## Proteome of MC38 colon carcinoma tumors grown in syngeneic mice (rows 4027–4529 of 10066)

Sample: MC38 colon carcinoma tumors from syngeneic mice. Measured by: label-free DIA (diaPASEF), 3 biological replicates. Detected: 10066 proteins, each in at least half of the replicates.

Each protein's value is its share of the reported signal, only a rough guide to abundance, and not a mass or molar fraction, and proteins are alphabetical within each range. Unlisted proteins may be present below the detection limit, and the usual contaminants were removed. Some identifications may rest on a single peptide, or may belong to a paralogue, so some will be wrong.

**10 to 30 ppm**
symbol,name
Aasdhppt,L-aminoadipate-semialdehyde dehydrogenase-phosphopantetheinyl transferase
Abcc3,ATP-binding cassette sub-family C member 3
Abcd4,Lysosomal cobalamin transporter ABCD4
Abhd10,"Palmitoyl-protein thioesterase ABHD10, mitochondrial"
Acvr1,Activin receptor type-1
Acyp1,Acylphosphatase-1
Add3,Gamma-adducin
Adh7,All-trans-retinol dehydrogenase [NAD(+)] ADH7
Adprs,ADP-ribosylhydrolase ARH3
Agpat2,1-acyl-sn-glycerol-3-phosphate acyltransferase beta
Ahcyl1,S-adenosylhomocysteine hydrolase-like protein 1
Aifm2,Ferroptosis suppressor protein 1
Akap8l,A-kinase anchor protein 8-like
Aldh1b1,"Aldehyde dehydrogenase X, mitochondrial"
Alg6,"Dolichyl pyrophosphate Man9GlcNAc2 alpha-1,3-glucosyltransferase"
Angptl2,Angiopoietin-related protein 2
Ank3,Ankyrin-3
Apeh,Acylamino-acid-releasing enzyme
Appl1,DCC-interacting protein 13-alpha
Araf,Serine/threonine-protein kinase A-Raf
Arhgap18,Rho GTPase-activating protein 18
Armc6,Armadillo repeat-containing protein 6
Armh3,Armadillo-like helical domain-containing protein 3
Asap2,"Arf-GAP with SH3 domain, ANK repeat and PH domain-containing protein 2"
Ascc1,Activating signal cointegrator 1 complex subunit 1
Atg16l1,Autophagy-related protein 16-1
Atg5,Autophagy protein 5
Atp11a,Phospholipid-transporting ATPase IH
Atp2a3,Sarcoplasmic/endoplasmic reticulum calcium ATPase 3
Atp8a1,Phospholipid-transporting ATPase IA
B3gat3,Galactosylgalactosylxylosylprotein 3-beta-glucuronosyltransferase 3
B3glct,"Beta-1,3-glucosyltransferase"
B4gat1,"Beta-1,4-glucuronyltransferase 1"
Bacc1,BPTF-associated chromatin complex component 1
Baiap2,BAR/IMD domain-containing adapter protein 2
Baz2a,Bromodomain adjacent to zinc finger domain protein 2A
Bcas3,BCAS3 microtubule associated cell migration factor
Bckdhb,"2-oxoisovalerate dehydrogenase subunit beta, mitochondrial"
Bcl10,B-cell lymphoma/leukemia 10
Becn1,Beclin-1
Bloc1s1,Biogenesis of lysosome-related organelles complex 1 subunit 1
Bpgm,Bisphosphoglycerate mutase
Bphl,Serine hydrolase BPHL
Brd2,Bromodomain-containing protein 2
Cactin,Splicing factor Cactin
Cadm1,Cell adhesion molecule 1
Camk1,Calcium/calmodulin-dependent protein kinase type 1
Camk1d,Calcium/calmodulin-dependent protein kinase type 1D
Cars2,"Probable cysteine--tRNA ligase, mitochondrial"
Casp1,Caspase-1
Casp7,Caspase-7
Cast,Calpastatin
Cc2d1b,Coiled-coil and C2 domain-containing protein 1B
Ccdc12,Coiled-coil domain-containing protein 12
Ccdc134,Coiled-coil domain-containing protein 134
Ccdc88a,Girdin
Ccdc97,Coiled-coil domain-containing protein 97
Ccna2,Cyclin-A2
Ccnk,Cyclin-K
Ccs,Copper chaperone for superoxide dismutase
Ccz1,Vacuolar fusion protein CCZ1 homolog
Cd34,Hematopoietic progenitor cell antigen CD34
Cd82,CD82 antigen
Cdc42bpa,Serine/threonine-protein kinase MRCK alpha
Cdc42bpb,Serine/threonine-protein kinase MRCK beta
Cdca8,Borealin
Cdk16,Cyclin-dependent kinase 16
Cdkn1b,Cyclin-dependent kinase inhibitor 1B
CEFIP,Cardiac-enriched FHL2-interacting protein
Celf2,CUGBP Elav-like family member 2
Cemip2,Cell surface hyaluronidase
Cep63,Centrosomal protein of 63 kDa
Cert1,Ceramide transfer protein
Cetn2,Centrin-2
Cggbp1,CGG triplet repeat-binding protein 1
Chd2,Chromodomain-helicase-DNA-binding protein 2
Chek2,Serine/threonine-protein kinase Chk2
Cherp,Calcium homeostasis endoplasmic reticulum protein
Chkb,Choline/ethanolamine kinase
Chtf18,Chromosome transmission fidelity protein 18 homolog
Cirbp,Cold-inducible RNA-binding protein
Cit,Citron Rho-interacting kinase
Clcc1,Chloride channel CLIC-like protein 1
Clcn7,H(+)/Cl(-) exchange transporter 7
Clec10a,C-type lectin domain family 10 member A
Clgn,Calmegin
Cnot11,CCR4-NOT transcription complex subunit 11
Cnot3,CCR4-NOT transcription complex subunit 3
Cnot7,CCR4-NOT transcription complex subunit 7
Commd1,COMM domain-containing protein 1
Cox19,Cytochrome c oxidase assembly protein COX19
Crbn,Protein cereblon
Creld1,Protein disulfide isomerase Creld1
Csf1r,Macrophage colony-stimulating factor 1 receptor
Csrp2,Cysteine and glycine-rich protein 2
Ctdp1,RNA polymerase II subunit A C-terminal domain phosphatase
Cux1,Homeobox protein cut-like 1
Cwf19l1,CWF19-like protein 1
Cyp4f14,Leukotriene-B4 omega-hydroxylase 3
Dars2,"Aspartate--tRNA ligase, mitochondrial"
Dbr1,Lariat debranching enzyme
Dcun1d5,DCN1-like protein 5
Ddx20,Probable ATP-dependent RNA helicase DDX20
Ddx28,Probable ATP-dependent RNA helicase DDX28
Degs1,Sphingolipid delta(4)-desaturase DES1
Derl3,Derlin-3
Dglucy,"D-glutamate cyclase, mitochondrial"
Dhps,Deoxyhypusine synthase
Dhx57,Putative ATP-dependent RNA helicase DHX57
Diablo,Diablo IAP-binding mitochondrial protein
Dlgap4,Disks large-associated protein 4
Dmxl1,DmX-like protein 1
Dnaaf10,Dynein axonemal assembly factor 10
Dnajc25,DnaJ homolog subfamily C member 25
Dnase2,Deoxyribonuclease-2-alpha
Dnm1,Dynamin-1
Dock11,Dedicator of cytokinesis protein 11
Dock8,Dedicator of cytokinesis protein 8
Dok1,Docking protein 1
Dolpp1,Dolichyldiphosphatase 1
Dpp9,Dipeptidyl peptidase 9
DSCC1,Sister chromatid cohesion protein DCC1
Dus3l,tRNA-dihydrouridine(47) synthase [NAD(P)(+)]-like
Dusp3,Dual specificity protein phosphatase 3
Ears2,"Nondiscriminating glutamyl-tRNA synthetase EARS2, mitochondrial"
Ece1,Endothelin-converting enzyme 1
Ecm1,Extracellular matrix protein 1
Eef1akmt4-Ece2,EEF1AKMT4-ECE2 readthrough transcript protein
Eefsec,Selenocysteine-specific elongation factor
Efemp1,EGF-containing fibulin-like extracellular matrix protein 1
Ehmt2,Histone-lysine N-methyltransferase EHMT2
Ei24,Etoposide-induced protein 2.4
Elmod2,ELMO domain-containing protein 2
Elp5,Elongator complex protein 5
Elp6,Elongator complex protein 6
Emilin1,EMILIN-1
Eml4,Echinoderm microtubule-associated protein-like 4
Eno3,Beta-enolase
Epb42,Protein 4.2
Epdr1,Mammalian ependymin-related protein 1
Epm2aip1,EPM2A-interacting protein 1
Ergic2,Endoplasmic reticulum-Golgi intermediate compartment protein 2
Eri3,ERI1 exoribonuclease 3
Exoc8,Exocyst complex component 8
Exog,"Nuclease EXOG, mitochondrial"
Ezh2,Histone-lysine N-methyltransferase EZH2
Fam114a2,Protein FAM114A2
Fanci,Fanconi anemia group I protein homolog
Fcsk,L-fucose kinase
Fetub,Fetuin-B
Fhl2,Four and a half LIM domains protein 2
Flvcr1,Choline/ethanolamine transporter FLVCR1
Fmnl1,Formin-like protein 1
Focad,Focadhesin
Folr2,Folate receptor beta
Foxred1,FAD-dependent oxidoreductase domain-containing protein 1
Frmd8,FERM domain-containing protein 8
Fxyd5,FXYD domain-containing ion transport regulator 5
Fzd7,Frizzled-7
Gabarap,Gamma-aminobutyric acid receptor-associated protein
Galm,Galactose mutarotase
Gamt,Guanidinoacetate N-methyltransferase
Gatad2a,Transcriptional repressor p66 alpha
Gatad2b,Transcriptional repressor p66-beta
Gatb,"Glutamyl-tRNA(Gln) amidotransferase subunit B, mitochondrial"
Gbp5,Guanylate-binding protein 5
Gdap2,Ganglioside-induced differentiation-associated protein 2
Ggh,Gamma-glutamyl hydrolase
Ghdc,GH3 domain-containing protein
Gid8,Glucose-induced degradation protein 8 homolog
Gins2,DNA replication complex GINS protein PSF2
Gipc1,PDZ domain-containing protein GIPC1
Gmip,GEM-interacting protein
Gnptg,N-acetylglucosamine-1-phosphotransferase subunit gamma
Gorasp1,Golgi reassembly-stacking protein 1
Gpld1,Phosphatidylinositol-glycan-specific phospholipase D
Gpnmb,Transmembrane glycoprotein NMB
Grpel2,"GrpE protein homolog 2, mitochondrial"
Gsta4,Glutathione S-transferase A4
Gstm2,Glutathione S-transferase Mu 2
Gtf3c1,General transcription factor 3C polypeptide 1
Guf1,"Translation factor Guf1, mitochondrial"
Gxylt1,Glucoside xylosyltransferase 1
H1-2,Histone H1.2
Hcfc2,Host cell factor 2
Hectd3,E3 ubiquitin-protein ligase HECTD3
Helz,Probable helicase with zinc finger domain
Hfe,Hereditary hemochromatosis protein homolog
Hikeshi,Protein Hikeshi
Hint2,Adenosine 5'-monophosphoramidase HINT2
Hp,Haptoglobin
Hras,GTPase HRas
Hsbp1,Heat shock factor-binding protein 1
Htra1,Serine protease HTRA1
Igf1r,Insulin-like growth factor 1 receptor
Igf2r,Cation-independent mannose-6-phosphate receptor
Ikbkg,NF-kappa-B essential modulator
Inpp5d,"Phosphatidylinositol 3,4,5-trisphosphate 5-phosphatase 1"
Inppl1,"Phosphatidylinositol 3,4,5-trisphosphate 5-phosphatase 2"
Ints10,Integrator complex subunit 10
Ints2,Integrator complex subunit 2
Ints4,Integrator complex subunit 4
Iqsec2,IQ motif and SEC7 domain-containing protein 2
Iscu,Iron-sulfur cluster assembly enzyme ISCU
Isg20,Interferon-stimulated gene 20 kDa protein
Itgax,Integrin alpha-X
Itprid2,Protein ITPRID2
Kcnn4,Intermediate conductance calcium-activated potassium channel protein 4
Kct2,Keratinocyte-associated transmembrane protein 2
Kdm5c,Lysine-specific demethylase 5C
Keap1,Kelch-like ECH-associated protein 1
Kif15,Kinesin-like protein KIF15
Klc2,Kinesin light chain 2
Klhl9,Kelch-like protein 9
Krt8,"Keratin, type II cytoskeletal 8"
Lamc2,Laminin subunit gamma-2
Lancl2,LanC-like protein 2
Lcp2,Lymphocyte cytosolic protein 2
Leo1,RNA polymerase-associated protein LEO1
Leprot,Leptin receptor gene-related protein
Letmd1,LETM1 domain-containing protein 1
Limd2,LIM domain-containing protein 2
Lin7a,Protein lin-7 homolog A
Llgl1,Lethal(2) giant larvae protein homolog 1
Lman2l,VIP36-like protein
Lonp2,"Lon protease homolog 2, peroxisomal"
Loxhd1,Lipoxygenase homology domain-containing protein 1
Lpxn,Leupaxin
Lrba,Lipopolysaccharide-responsive and beige-like anchor protein
LRWD1,Leucine-rich repeat and WD repeat-containing protein 1
Ltb4r,Leukotriene B4 receptor 1
Ly86,Lymphocyte antigen 86
Maip1,"m-AAA protease-interacting protein 1, mitochondrial"
Map2k6,Dual specificity mitogen-activated protein kinase kinase 6
Map3k2,Mitogen-activated protein kinase kinase kinase 2
Map7d1,MAP7 domain-containing protein 1
Matn2,Matrilin-2
Mau2,MAU2 chromatid cohesion factor homolog
Mavs,Mitochondrial antiviral-signaling protein
Max,Protein max
Mbtps2,Membrane-bound transcription factor site-2 protease
Mcat,"Malonyl-CoA-acyl carrier protein transacylase, mitochondrial"
Mcl1,Induced myeloid leukemia cell differentiation protein Mcl-1 homolog
Mcm3ap,Germinal-center associated nuclear protein
Mcur1,Mitochondrial calcium uniporter regulator 1
Med14,Mediator of RNA polymerase II transcription subunit 14
Med16,Mediator of RNA polymerase II transcription subunit 16
Med20,Mediator of RNA polymerase II transcription subunit 20
Med30,Mediator of RNA polymerase II transcription subunit 30
Mkln1,Muskelin
Mmgt1,ER membrane protein complex subunit 5
Mpc1,Mitochondrial pyruvate carrier 1
Mpz,Myelin protein P0
Mrm3,"rRNA methyltransferase 3, mitochondrial"
Mrps14,Small ribosomal subunit protein uS14m
Mrps18c,Small ribosomal subunit protein bS18m
Mtarc1,Mitochondrial amidoxime-reducing component 1
Mtcl2,Microtubule cross-linking factor 2
Mterf3,"Transcription termination factor 3, mitochondrial"
Mtg1,Mitochondrial ribosome-associated GTPase 1
Mtif2,"Translation initiation factor IF-2, mitochondrial"
Mtmr6,"Phosphatidylinositol-3,5-bisphosphate 3-phosphatase MTMR6"
Mtr,Methionine synthase
Myh4,Myosin-4
Myrf,Myelin regulatory factor
Naa30,N-alpha-acetyltransferase 30
Nagk,N-acetyl-D-glucosamine kinase
Ncapg2,Condensin-2 complex subunit G2
Ndst1,Bifunctional heparan sulfate N-deacetylase/N-sulfotransferase 1
Necap1,Adaptin ear-binding coat-associated protein 1
Nectin2,Nectin-2
Nedd1,Protein NEDD1
Nedd8,Ubiquitin-like protein NEDD8
Nefm,Neurofilament medium polypeptide
Nelfa,Negative elongation factor A
Nelfe,Negative elongation factor E
Nhlrc2,NHL repeat-containing protein 2
Nit1,Deaminated glutathione amidase
Nnmt,Nicotinamide N-methyltransferase
Nol7,U3 small nucleolar RNA-associated protein NOL7
Notch2,Neurogenic locus notch homolog protein 2
Npl,N-acetylneuraminate lyase
Nub1,NEDD8 ultimate buster 1
Nubpl,Iron-sulfur cluster transfer protein NUBPL
Odr4,Protein odr-4 homolog
Orc3,Origin recognition complex subunit 3
Orc5,Origin recognition complex subunit 5
Ostm1,Osteopetrosis-associated transmembrane protein 1
Otud6b,Deubiquitinase OTUD6B
Ovca2,Esterase OVCA2
Oxsm,"3-oxoacyl-[acyl-carrier-protein] synthase, mitochondrial"
P01746,Ig heavy chain V region 93G7
Pacsin3,Protein kinase C and casein kinase II substrate protein 3
Pak1ip1,p21-activated protein kinase-interacting protein 1
Parg,Poly(ADP-ribose) glycohydrolase
Parp2,Poly [ADP-ribose] polymerase 2
Patl1,Protein PAT1 homolog 1
Pbk,Lymphokine-activated killer T-cell-originated protein kinase
Pc,"Pyruvate carboxylase, mitochondrial"
Pde3a,"cGMP-inhibited 3',5'-cyclic phosphodiesterase 3A"
Pdgfrb,Platelet-derived growth factor receptor beta
Pdlim1,PDZ and LIM domain protein 1
Pex1,Peroxisomal ATPase PEX1
Pex3,Peroxisomal biogenesis factor 3
Pfkfb4,"6-phosphofructo-2-kinase/fructose-2,6-bisphosphatase 4"
Phactr4,Phosphatase and actin regulator 4
Phip,PH-interacting protein
Pias2,E3 SUMO-protein ligase PIAS2
Pik3r1,Phosphatidylinositol 3-kinase regulatory subunit alpha
Pikfyve,1-phosphatidylinositol 3-phosphate 5-kinase
Pip4k2a,Phosphatidylinositol 5-phosphate 4-kinase type-2 alpha
Pip5k1a,Phosphatidylinositol 4-phosphate 5-kinase type-1 alpha
Pitpnm1,Membrane-associated phosphatidylinositol transfer protein 1
Plcd1,"1-phosphatidylinositol 4,5-bisphosphate phosphodiesterase delta-1"
Plch1,"1-phosphatidylinositol 4,5-bisphosphate phosphodiesterase eta-1"
Plxna2,Plexin-A2
Plxna4,Plexin-A4
Pnkd,Probable thioesterase PNKD
Pogz,Pogo transposable element with ZNF domain
Polb,DNA polymerase beta
Poldip3,Polymerase delta-interacting protein 3
Polr2l,"DNA-directed RNA polymerases I, II, and III subunit RPABC5"
Ppil3,Peptidyl-prolyl cis-trans isomerase-like 3
Ppox,Protoporphyrinogen oxidase
Ppp1r10,Serine/threonine-protein phosphatase 1 regulatory subunit 10
Ppp1r12a,Protein phosphatase 1 regulatory subunit 12A
Ppp1r12b,Protein phosphatase 1 regulatory subunit 12B
Ppp2r2d,Serine/threonine-protein phosphatase 2A 55 kDa regulatory subunit B delta isoform
Ppp6r1,Serine/threonine-protein phosphatase 6 regulatory subunit 1
Prim2,DNA primase large subunit
Prkar2a,cAMP-dependent protein kinase type II-alpha regulatory subunit
Prnp,Major prion protein
Prpf39,Pre-mRNA-processing factor 39
Prrc1,Protein PRRC1
Prxl2b,Prostamide/prostaglandin F synthase
Ptdss1,Phosphatidylserine synthase 1
Ptges,Prostaglandin E synthase
Ptgr2,Prostaglandin reductase 2
Ptpmt1,Phosphatidylglycerophosphatase and protein-tyrosine phosphatase 1
Ptpn12,Tyrosine-protein phosphatase non-receptor type 12
Ptpre,Receptor-type tyrosine-protein phosphatase epsilon
Ptprj,Receptor-type tyrosine-protein phosphatase eta
Ptrhd1,Putative peptidyl-tRNA hydrolase PTRHD1
Pus7,Pseudouridylate synthase 7 homolog
Qsox1,Sulfhydryl oxidase 1
Qsox2,Sulfhydryl oxidase 2
Rab23,Ras-related protein Rab-23
Rab24,Ras-related protein Rab-24
Rab4a,Ras-related protein Rab-4A
Rad1,Cell cycle checkpoint protein RAD1
Rai14,Ankycorbin
Rassf2,Ras association domain-containing protein 2
Rbm12b2,RNA-binding protein 12B-B
Rbm19,Probable RNA-binding protein 19
Rbx1,E3 ubiquitin-protein ligase RBX1
Rdh10,Retinol dehydrogenase 10
Rdh13,Retinol dehydrogenase 13
Reep6,Receptor expression-enhancing protein 6
Relb,Transcription factor RelB
Relch,RAB11-binding protein RELCH
Rfc5,Replication factor C subunit 5
Rfk,Riboflavin kinase
Rft1,Man(5)GlcNAc(2)-PP-dolichol translocation protein RFT1
Rimoc1,RAB7A-interacting MON1-CCZ1 complex subunit 1
Rmc1,Regulator of MON1-CCZ1 complex
Rnaseh2a,Ribonuclease H2 subunit A
Rnaseh2b,Ribonuclease H2 subunit B
Rnf7,RING-box protein 2
Robo1,Roundabout homolog 1
Rock1,Rho-associated protein kinase 1
Rpap3,RNA polymerase II-associated protein 3
Rpf1,Ribosome production factor 1
Rpl32-ps,Putative large ribosomal subunit protein eL32'
Rprd1a,Regulation of nuclear pre-mRNA domain-containing protein 1A
Rps19bp1,Active regulator of SIRT1
Rufy2,RUN and FYVE domain-containing protein 2
Runx2,Runt-related transcription factor 2
S100a8,Protein S100-A8
Samd9l,Sterile alpha motif domain-containing protein 9-like
Sars2,"Serine--tRNA ligase, mitochondrial"
Scarb1,Scavenger receptor class B member 1
Scd4,Stearoyl-CoA desaturase 4
Sdf4,45 kDa calcium-binding protein
Setd7,Histone-lysine N-methyltransferase SETD7
Sfr1,Swi5-dependent recombination DNA repair protein 1 homolog
Sigirr,Single Ig IL-1-related receptor
Sik3,Serine/threonine-protein kinase SIK3
Slc12a2,Solute carrier family 12 member 2
Slc23a2,Solute carrier family 23 member 2
Slc25a40,Mitochondrial glutathione transporter SLC25A40
Slc29a3,Equilibrative nucleoside transporter 3
Slc2a3,"Solute carrier family 2, facilitated glucose transporter member 3"
Slc30a1,Proton-coupled zinc antiporter SLC30A1
Slc35f6,Solute carrier family 35 member F6
Slc38a10,Solute carrier family 38 member 10
Slc38a2,Sodium-coupled neutral amino acid symporter 2
Slc39a1,Zinc transporter ZIP1
Slc39a6,Zinc transporter ZIP6
Slc41a3,Solute carrier family 41 member 3
Slc44a1,Choline transporter-like protein 1
Slc44a2,Choline transporter-like protein 2
Slfn1,Schlafen family member 1
Slit2,Slit homolog 2 protein
Sltm,SAFB-like transcription modulator
Smc6,Structural maintenance of chromosomes protein 6
Smg5,Nonsense-mediated mRNA decay factor SMG5
Smyd5,Protein-lysine N-trimethyltransferase SMYD5
Snap29,Synaptosomal-associated protein 29
Snf8,Vacuolar-sorting protein SNF8
Snx18,Sorting nexin-18
Sorbs1,Sorbin and SH3 domain-containing protein 1
Sos1,Son of sevenless homolog 1
Sp1,Transcription factor Sp1
Spns1,Protein spinster homolog 1
Sppl2a,Signal peptide peptidase-like 2A
Srp19,Signal recognition particle 19 kDa protein
Srrm2,Serine/arginine repetitive matrix protein 2
Stk10,Serine/threonine-protein kinase 10
Stn1,CST complex subunit STN1
Stxbp5,Syntaxin-binding protein 5
Sugp1,SURP and G-patch domain-containing protein 1
Synj1,Synaptojanin-1
Synj2bp,Synaptojanin-2-binding protein
Syvn1,E3 ubiquitin-protein ligase synoviolin
Tab1,TGF-beta-activated kinase 1 and MAP3K7-binding protein 1
Taok1,Serine/threonine-protein kinase TAO1
Tarbp2,RISC-loading complex subunit TARBP2
Tbc1d1,TBC1 domain family member 1
Tbc1d8b,TBC1 domain family member 8B
Tcof1,Treacle protein
Tefm,"Transcription elongation factor, mitochondrial"
Tex2,Testis-expressed protein 2
Tfip11,Tuftelin-interacting protein 11
Tgfbr3,Transforming growth factor beta receptor type 3
Thbs1,Thrombospondin-1
Thsd7a,Thrombospondin type-1 domain-containing protein 7A
Timeless,Protein timeless homolog
Timm21,Mitochondrial import inner membrane translocase subunit Tim21
Tinf2,TERF1-interacting nuclear factor 2
Tln2,Talin-2
Tlr2,Toll-like receptor 2
Tma16,Translation machinery-associated protein 16
Tmcc2,Transmembrane and coiled-coil domains protein 2
Tmed1,Transmembrane emp24 domain-containing protein 1
Tmem126b,"Complex I assembly factor TMEM126B, mitochondrial"
Tmem131l,Transmembrane protein 131-like
Tmem18,Transmembrane protein 18
Tmem201,Transmembrane protein 201
Tmem263,Transmembrane protein 263
Tmf1,TATA element modulatory factor
Tmub1,Transmembrane and ubiquitin-like domain-containing protein 1
Tnfaip8,Tumor necrosis factor alpha-induced protein 8
Tor1aip2,Torsin-1A-interacting protein 2
Tor1b,Torsin-1B
Tp53,Cellular tumor antigen p53
Trappc11,Trafficking protein particle complex subunit 11
Trappc12,Trafficking protein particle complex subunit 12
Trappc13,Trafficking protein particle complex subunit 13
Trappc2,Trafficking protein particle complex subunit 2
Trappc2l,Trafficking protein particle complex subunit 2-like protein
Trappc6b,Trafficking protein particle complex subunit 6B
Trim16,Tripartite motif-containing protein 16
Trim32,E3 ubiquitin-protein ligase TRIM32
Trim65,E3 ubiquitin-protein ligase TRIM65
Triobp,TRIO and F-actin-binding protein
Trp53i11,Tumor protein p53-inducible protein 11
Tsr2,Pre-rRNA-processing protein TSR2 homolog
Ttc27,Tetratricopeptide repeat protein 27
Ttc39b,Tetratricopeptide repeat protein 39B
Ttc9c,Tetratricopeptide repeat protein 9C
Tuba8,Tubulin alpha-8 chain
Txn2,"Thioredoxin, mitochondrial"
Uap1,UDP-N-acetylhexosamine pyrophosphorylase
Ube2a,Ubiquitin-conjugating enzyme E2 A
Ubl3,Ubiquitin-like protein 3
Ubp1,Upstream-binding protein 1
Ubqln4,Ubiquilin-4
Ubr1,E3 ubiquitin-protein ligase UBR1
Uck2,Uridine-cytidine kinase 2
Uprt,Uracil phosphoribosyltransferase homolog
Uqcc1,Ubiquinol-cytochrome c reductase complex assembly factor 1
Uqcc3,Ubiquinol-cytochrome-c reductase complex assembly factor 3
Uros,Uroporphyrinogen-III synthase
Utp14b,U3 small nucleolar RNA-associated protein 14 homolog B
Utp25,U3 small nucleolar RNA-associated protein 25 homolog
Vars2,"Valine--tRNA ligase, mitochondrial"
Vma12,Vacuolar ATPase assembly protein VMA12
Vps13a,Intermembrane lipid transfer protein VPS13A
Vps37b,Vacuolar protein sorting-associated protein 37B
Vps41,Vacuolar protein sorting-associated protein 41 homolog
Vps52,Vacuolar protein sorting-associated protein 52 homolog
Vrk3,Serine/threonine-protein kinase VRK3
Wapl,Wings apart-like protein homolog
Washc2,WASH complex subunit 2
Wdfy2,WD repeat and FYVE domain-containing protein 2
Wdr41,WD repeat-containing protein 41
Wdr44,WD repeat-containing protein 44
Wdr7,WD repeat-containing protein 7
Yif1b,Protein YIF1B
Zmiz1,Zinc finger MIZ domain-containing protein 1
Znrd2,Protein ZNRD2
Zxdc,Zinc finger protein ZXDC
Zzef1,Zinc finger ZZ-type and EF-hand domain-containing protein 1